**Homo sapiens EED (Polycomb protein EED) [O75530] (entries 1 to 244 of 488)**

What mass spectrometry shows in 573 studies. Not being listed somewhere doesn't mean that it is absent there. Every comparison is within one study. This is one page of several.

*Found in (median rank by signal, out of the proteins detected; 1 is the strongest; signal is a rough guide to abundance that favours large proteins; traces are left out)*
MDA-MB-231-LM2 cells: rank 740 of 5600 (1 study)
D283 Med cells: rank 1200 of 9600 (1 study)
iPSC-derived midbrain progenitor cells: rank 1100 of 6700 (1 study)
cervical squamous cell carcinoma cells: rank 1100 of 6300 (1 study)
glioma stem cells: rank 1200 of 7000 (3 studies, 1000 to 5600)
NCI-H660 cells: rank 1700 of 9500 (1 study)
Flp-In T-REx 293 cells: rank 1600 of 8300 (1 study)
OV231 cells: rank 1500 of 7200 (1 study)
NALM-6 cells: rank 1600 of 8100 (1 study)
SEM cells: rank 1600 of 8100 (1 study)
OCI-Ly1 cells: rank 1600 of 7900 (1 study)
C-28/I2 cells: rank 1100 of 3800 (1 study)
OE33 cells: rank 1400 of 5500 (1 study)
HMy2.C1R cells: rank 1700 of 7700 (1 study)
OV81.2 cells: rank 1700 of 7200 (1 study)
lymphoma cell lines: rank 1900 of 9100 (1 study)
CD4+ T cells: rank 1800 of 7700 (2 studies, 1300 to 2300)
SK-BR-3 cells: rank 1600 of 5600 (1 study)
Flp-In 293 cells: rank 1800 of 7700 (1 study)
MEL202 R625G-DEG cells: rank 1900 of 7900 (1 study)
H460 cells: rank 1700 of 6500 (1 study)
colorectal cancer organoids: rank 1700 of 6300 (2 studies, 1300 to 2100)
KBM-7 cells: rank 1900 of 7500 (1 study)
CD4+ CAR-T cells: rank 1600 of 5100 (1 study)
KM12 cells: rank 1800 of 6700 (1 study)
A2780 cells: rank 2000 of 7300 (3 studies, 1900 to 3700)
PEO1 cells: rank 1800 of 6300 (1 study)
HCT-15 cells: rank 1700 of 5400 (1 study)
RKO cells: rank 1900 of 6500 (6 studies, 1600 to 2800)
neutrophils: rank 1300 of 2800 (2 studies)
OVCAR-3 cells: rank 2300 of 8700 (2 studies, 2000 to 2500)
TEX cells: rank 2000 of 6800 (1 study)
BT-20 cells: rank 2200 of 8100 (1 study)
low-density neutrophils: rank 1400 of 3100 (1 study)
U1 cells (Homo sapiens with Human immunodeficiency virus 1): rank 2000 of 6400 (1 study)
SK-MEL-147 cells: rank 2300 of 8000 (1 study)
LM2 cells: rank 2200 of 7400 (1 study)
CD8+ CAR-T cells: rank 2100 of 6400 (1 study)
T2 cells: rank 1800 of 4700 (1 study)
neural progenitor cells: rank 2200 of 7300 (3 studies, 1900 to 3100)
JeKo-1 cells: rank 2000 of 5500 (1 study)
mammary xenograft tumor (Homo sapiens with Mus musculus): rank 2400 of 8100 (1 study)
THP-1 macrophages (Homo sapiens with Vaccinia virus): rank 2300 of 7200 (1 study)
293T cells (Homo sapiens with Severe acute respiratory syndrome coronavirus 2): rank 2300 of 7600 (1 study)
T cells: rank 1800 of 4200 (4 studies, 1400 to 2700)
ovarian clear cell carcinoma cells: rank 2100 of 6100 (1 study)
T24 cells: rank 2400 of 7700 (2 studies, 1700 to 3100)
Jurkat cells: rank 2200 of 6500 (13 studies, middle half 1900 to 3000)
Huh7 cells (Homo sapiens with Severe acute respiratory syndrome coronavirus 2): rank 2400 of 7600 (1 study)
HEK293A cells: rank 1800 of 4400 (1 study)
A375 cells: rank 2100 of 6100 (11 studies, middle half 1900 to 2300)
prostate cancer cells: rank 2500 of 8400 (2 studies, 1900 to 3100)
A431 cells: rank 2500 of 8000 (2 studies, 2100 to 2800)
OVCAR-8 cells: rank 2200 of 6300 (2 studies, 1700 to 2700)
cultured cancer cells: rank 2500 of 8300 (1 study)
Ramos cells: rank 2100 of 5500 (4 studies, 1900 to 2500)
A375R cells: rank 2100 of 5600 (1 study)
BLM cells: rank 2400 of 7700 (1 study)
SCaBER cells: rank 2100 of 5400 (1 study)
HFFF2 cells (Homo sapiens with Human betaherpesvirus 5): rank 2400 of 6800 (1 study)
Caco-2 cells: rank 2100 of 5200 (5 studies, 1800 to 3600)
SNU-C5 cells (Homo sapiens with Escherichia coli): rank 2700 of 9100 (1 study)
cancer cell lines: rank 2400 of 6900 (2 studies, 1100 to 3700)
BT-549 cells: rank 2400 of 7200 (2 studies, 2300 to 2600)
iPSC-derived cardiomyocytes: rank 3000 of 11000 (1 study)
K562 cells: rank 2300 of 6200 (20 studies, middle half 2000 to 2600)
SaOS-2 cells: rank 2400 of 7000 (1 study)
RD cells: rank 2600 of 7700 (2 studies, 2100 to 3100)
MOLT-4 cells: rank 2200 of 5600 (2 studies, 1100 to 3300)
LGG275 astrocytoma cells: rank 2100 of 5300 (1 study)
double-positive cells: rank 2200 of 5800 (1 study)
neurons: rank 2200 of 5800 (1 study)
293T cells: rank 2200 of 5400 (2 studies, 2000 to 2300)
U2OS cells: rank 2400 of 6700 (12 studies, middle half 2000 to 3300)
Caco-2 cells (Homo sapiens with Severe acute respiratory syndrome coronavirus 2): rank 2100 of 4900 (3 studies, 2000 to 3400)
renal proximal tubular epithelial cells (Homo sapiens with BK polyomavirus): rank 2600 of 7500 (1 study)
SK-N-BE(2) cells (Homo sapiens with Human alphaherpesvirus 3): rank 2200 of 5600 (1 study)
UM-UC-3 cells: rank 1900 of 4100 (2 studies, 1700 to 2100)
acute myeloid leukemia cells: rank 2000 of 4300 (1 study)
RH36 cells: rank 1900 of 4300 (1 study)
HCCLM3 cells: rank 2300 of 5800 (1 study)
low-grade serous ovarian cancer cells: rank 1700 of 3400 (1 study)
NCI-H1975 cells: rank 2700 of 7900 (1 study)
osteosarcoma cells: rank 2500 of 7100 (1 study)
giant cell tumor of bone cells: rank 2500 of 7000 (1 study)
MOLM-13 cells: rank 2600 of 7600 (2 studies, 2500 to 2800)
SW1463 cells: rank 2800 of 8600 (1 study)
SW620 cells: rank 2500 of 6700 (4 studies, 1400 to 3800)
TIG-3 cells: rank 2500 of 6700 (1 study)
VM-Cub-1 cells: rank 1500 of 2400 (1 study)
DU145 cells: rank 2400 of 6200 (2 studies, 2200 to 2600)
HEK293 Flp-In cells: rank 2800 of 8400 (1 study)
A1847 cells: rank 2000 of 4400 (1 study)
JHOC-5 cells: rank 2500 of 6900 (2 studies, 2200 to 2900)
HT-29 cells: rank 2600 of 7100 (6 studies, 1400 to 3100)
renal proximal tubular epithelial cells: rank 2700 of 7500 (1 study)
MDA-MB-231 cells: rank 2300 of 5700 (19 studies, middle half 2000 to 2900)
SNU-C5 cells: rank 2800 of 8000 (1 study)
glioblastoma stem cells: rank 1700 of 2900 (2 studies, 1500 to 1900)
JJN-3 cells: rank 2900 of 8400 (1 study)
ACH-3P cells: rank 1600 of 2600 (1 study)
SNU-423 cells: rank 2500 of 6600 (1 study)
MIA PaCa-2 cells: rank 2500 of 6100 (8 studies, middle half 2400 to 3000)
MelJuSo cells: rank 2600 of 6700 (1 study)
KARPAS-45 cells: rank 1800 of 3400 (1 study)
SW480 cells: rank 2700 of 7400 (6 studies, 2300 to 3900)
ALL-SIL cells: rank 1800 of 3300 (1 study)
CD8+ T cells: rank 1700 of 2900 (1 study)
stem cell-derived cerebral organoids: rank 2400 of 5600 (1 study)
MCF-7 cells: rank 2800 of 7600 (12 studies, middle half 2500 to 3400)
LM3 cells: rank 2300 of 5300 (1 study)
induced pluripotent stem cells: rank 2900 of 7700 (14 studies, middle half 2200 to 3200)
LP-1 cells: rank 2900 of 8100 (1 study)
THP-1 cells: rank 2500 of 6000 (9 studies, middle half 2300 to 3000)
HEK293T cells: rank 2600 of 6300 (32 studies, middle half 2100 to 2900)
P12-ICHIKAWA cells: rank 1900 of 3300 (1 study)
PEER cells: rank 1900 of 3400 (1 study)
AML blasts: rank 2500 of 5800 (2 studies, 1700 to 3300)
hematopoietic stem cells: rank 1900 of 3500 (1 study)
fibroblasts (Homo sapiens with Human betaherpesvirus 5): rank 2700 of 6900 (1 study)
iPSC-derived neuronal cells: rank 2900 of 7600 (1 study)
RS4;11 cells: rank 2500 of 5800 (1 study)
HSMM-C3 cells: rank 2100 of 4100 (1 study)
OMM2.3 cells: rank 1900 of 3300 (1 study)
IGROV1 cells: rank 2400 of 5200 (1 study)
OCI-AML3 cells: rank 2400 of 5200 (2 studies, 1600 to 3200)
AsPC-1 cells: rank 2700 of 6700 (1 study)
T-REx-293 cells: rank 3200 of 8900 (1 study)
Ewing sarcoma xenograft tumors (Homo sapiens with Mus musculus): rank 2500 of 5600 (1 study)
HEK293 cells: rank 2800 of 7000 (33 studies, middle half 2100 to 3200)
T47D cells: rank 2600 of 5900 (3 studies, 1100 to 2700)
iPS cells: rank 2800 of 7100 (2 studies, 2800 to 2900)
QBI-293 cells: rank 2800 of 7000 (1 study)
HT-1080 cells: rank 2700 of 6200 (4 studies, 1300 to 3000)
1BR3-hTERT cells: rank 2900 of 7400 (1 study)
HPAC cells: rank 2700 of 6100 (1 study)
SD-1 cells: rank 2600 of 5700 (1 study)
SU.86.86 cells: rank 3000 of 7900 (1 study)
Merkel cell carcinoma xenograft tumor (Homo sapiens with Mus musculus): rank 3500 of 11000 (1 study)
urothelial cells (Homo sapiens with BK polyomavirus): rank 3000 of 7500 (1 study)
fibroblasts: rank 2900 of 7000 (4 studies, 330 to 4300)
Calu-3 cells (Homo sapiens with Severe acute respiratory syndrome coronavirus 2): rank 3000 of 7400 (3 studies, 2500 to 4200)
tumor pericytes: rank 2600 of 5600 (1 study)
SUM159PT cells: rank 2600 of 5600 (4 studies, 1300 to 3500)
head and neck squamous cell carcinoma tumor: rank 3300 of 9200 (1 study)
Hep3B2.1-7 cells: rank 2800 of 6600 (1 study)
SUP-T1 cells: rank 1900 of 3100 (1 study)
DLD-1 cells: rank 2800 of 6600 (5 studies, 1600 to 4500)
THP-1 macrophages: rank 2600 of 5500 (3 studies, 2600 to 3000)
SH-SY5Y cells: rank 3100 of 8000 (10 studies, middle half 2800 to 3300)
SeAx cells: rank 2100 of 3500 (1 study)
urothelial cells: rank 3000 of 7500 (1 study)
LS174T cells: rank 2700 of 6000 (1 study)
NCI-H929 cells: rank 3200 of 8500 (1 study)
A673 cells: rank 2700 of 5900 (2 studies, 2200 to 3200)
HaCaT cells: rank 3000 of 7100 (4 studies, 2300 to 3100)
KG-1a cells: rank 2700 of 6000 (1 study)
LS180 cells: rank 3700 of 11000 (1 study)
pancreatic cancer cells: rank 2800 of 6300 (3 studies, 2400 to 4300)
CD4+CCR6+ T cells: rank 2500 of 5000 (1 study)
Kasumi-1 cells: rank 2500 of 5200 (2 studies, 1900 to 3200)
NB4 cells: rank 2700 of 6000 (1 study)
HAP1 cells: rank 3000 of 7100 (11 studies, middle half 2200 to 3400)
memory T cells: rank 2600 of 5500 (1 study)
LS1034 cells: rank 3200 of 7900 (1 study)
medulloblastoma tumor: rank 3200 of 8300 (1 study)
EGI-1 cells: rank 2700 of 5800 (1 study)
peripheral blood leukocytes: rank 2300 of 4100 (1 study)
Huh7 cells: rank 3100 of 7400 (9 studies, middle half 2500 to 3600)
MOLT-16 cells: rank 2100 of 3400 (1 study)
MV4-11 cells: rank 3000 of 7000 (4 studies, 2400 to 4300)
HEK293T cells (Homo sapiens with Severe acute respiratory syndrome coronavirus 2): rank 2600 of 5200 (1 study)
Huh7 cells (Homo sapiens with SARS coronavirus): rank 2900 of 6500 (1 study)
CCRF-CEM cells: rank 2200 of 3600 (1 study)
LUHMES cells: rank 2500 of 4700 (2 studies, 2400 to 2500)
HCT116 cells: rank 2900 of 6300 (21 studies, middle half 2700 to 3000)
naive T cells: rank 2700 of 5400 (1 study)
HEL92.1.7 cells: rank 2800 of 5800 (1 study)
mobilized peripheral blood CD34+ cells: rank 3300 of 8300 (1 study)
NCI-H2030 cells: rank 3200 of 7900 (1 study)
HMC3 cells: rank 3300 of 8100 (2 studies, 3100 to 3400)
THP-1 cells (Homo sapiens with Semliki Forest virus): rank 2500 of 4900 (1 study)
HPB-ALL cells: rank 2100 of 3200 (1 study)
KM12SM cells: rank 3000 of 6700 (1 study)
UT-7 cells: rank 2800 of 5900 (1 study)
colon cancer cells: rank 2900 of 6100 (1 study)
KMS-34 cells: rank 2500 of 4700 (1 study)
mesangial cells: rank 3000 of 6800 (1 study)
activated CD4+ T cells: rank 2200 of 3400 (1 study)
OMM2.5 cells: rank 2100 of 3400 (1 study)
Huh7 cells (Homo sapiens with MERS coronavirus): rank 3100 of 6900 (1 study)
NBL-S cells: rank 2300 of 3900 (1 study)
1321N1 cells: rank 3900 of 11000 (1 study)
A549 cells: rank 3100 of 7100 (18 studies, middle half 2900 to 3500)
MEG-01 cells: rank 3200 of 7300 (2 studies, 3100 to 3300)
A549 cells (Homo sapiens with Influenza A virus): rank 3500 of 8600 (3 studies, 2500 to 3600)
A549 cells (Homo sapiens with Human adenovirus C serotype 5): rank 2800 of 5600 (1 study)
ME-1 cells: rank 2900 of 5800 (1 study)
foreskin fibroblasts: rank 3600 of 9000 (1 study)
ES-2 cells: rank 2600 of 4800 (1 study)
Calu-3 cells: rank 3300 of 7400 (2 studies, 2300 to 4200)
ML-2 cells: rank 2900 of 5800 (1 study)
MDA-MB-468 cells: rank 3100 of 6700 (3 studies, 1000 to 4200)
cultured breast cell line: rank 3200 of 6900 (1 study)
peripheral blood mononuclear cells: rank 3000 of 6100 (4 studies, 2800 to 4500)
induced regulatory T cells: rank 2200 of 3500 (1 study)
HepG2 cells: rank 3400 of 7800 (12 studies, middle half 2900 to 3800)
Mast97 cells: rank 3600 of 8700 (1 study)
CaOV3 cells: rank 2700 of 5000 (1 study)
HUVEC-CS cells: rank 2900 of 5900 (1 study)
BE(2)-C cells: rank 3300 of 7400 (1 study)
blood neutrophils: rank 2400 of 3900 (2 studies, 1900 to 2900)
embryonic stem cells: rank 3300 of 7200 (5 studies, 2400 to 3600)
WaGa cells (Homo sapiens with Merkel cell polyomavirus): rank 2500 of 4200 (1 study)
iPSC-derived neural cells: rank 3500 of 8300 (1 study)
KCNR cells: rank 3600 of 8700 (1 study)
U-937 cells: rank 3000 of 6100 (4 studies, 2000 to 3200)
gastric cancer cell lines: rank 3400 of 7500 (1 study)
KG-1 cells: rank 3000 of 6000 (1 study)
SK-N-BE(2)-C cells: rank 2700 of 4700 (1 study)
U251 cells: rank 3200 of 6600 (2 studies, 2900 to 3400)
HaCaT cells (Homo sapiens with Human alphaherpesvirus 1): rank 3000 of 5800 (1 study)
HL-60 cells: rank 3000 of 5700 (3 studies, 1200 to 3600)
HSB-2 cells: rank 2300 of 3300 (1 study)
bone marrow mesenchymal stem cells: rank 3300 of 7100 (1 study)
EOL-1 cells: rank 3000 of 5900 (1 study)
SK-MEL-2 cells: rank 3200 of 6600 (1 study)
BJ-5ta cells: rank 3200 of 6400 (1 study)
MM.1S cells: rank 3200 of 6400 (6 studies, 2000 to 4200)
SET-2 cells: rank 3100 of 5900 (1 study)
MAST109 cells: rank 3700 of 8700 (1 study)
NIH:OVCAR-3 cells: rank 2800 of 4900 (1 study)
RC-K8 cells: rank 3500 of 7800 (1 study)
leukemic stem/progenitor cells: rank 3500 of 7800 (1 study)
fibroblasts (Homo sapiens with Murine respirovirus): rank 3400 of 7300 (1 study)
Panc-1 cells: rank 3300 of 6600 (5 studies, 1200 to 3500)
Mono-Mac-6 cells: rank 3100 of 6000 (1 study)
iPSC-derived cardiac cells: rank 3300 of 6800 (1 study)
BT40 cells: rank 2700 of 4600 (1 study)
PLB-985 cells: rank 3100 of 5900 (1 study)
cancer-associated fibroblasts: rank 3300 of 6700 (2 studies, 2300 to 4300)
KM12C cells: rank 3300 of 6800 (1 study)
HLE-B3 cells: rank 2700 of 4600 (1 study)
OPM-2 cells: rank 3600 of 8100 (1 study)